Lipf (Gastric triacylglycerol lipase), Mus musculus [Q9CPP7]

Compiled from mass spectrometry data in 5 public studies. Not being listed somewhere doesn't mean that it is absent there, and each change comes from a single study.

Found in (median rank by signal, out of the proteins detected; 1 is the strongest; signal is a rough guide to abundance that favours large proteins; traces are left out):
• saliva — rank 600 of 2700 (1 study)
• sperm — rank 1300 of 4200 (3 studies, 970 to 2500)
• trachea — rank 730 of 1300 (1 study)